Turicine

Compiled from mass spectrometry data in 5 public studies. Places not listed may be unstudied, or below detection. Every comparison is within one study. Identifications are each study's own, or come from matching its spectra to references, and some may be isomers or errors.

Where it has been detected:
* seawater (microbial community)  2 studies
* lake water (microbial community)  1 study
* open ocean seawater (microbial community)  1 study
* coastal seawater (microbial community)  1 study
* sea ice (microbial community)  1 study
* surface seawater (microbial community)  1 study
* deep chlorophyll maximum (microbial community)  1 study
* oceanic water column (microbial community)  1 study

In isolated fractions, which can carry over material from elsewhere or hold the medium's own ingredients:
* surface seawater, particulate matter (microbial community)  1 study

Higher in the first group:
* particulate matter from incubated surface seawater microbial community, western Antarctic Peninsula; 3 °C and salinity 21 vs 0 °C and salinity 35: 1.7x (n=3)

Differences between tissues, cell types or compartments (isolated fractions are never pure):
* suspended particulate matter from the North Pacific Subtropical Gyre collected on 0.2 um filters; 175 m vs deep chlorophyll maximum: 2.6x lower (n=33)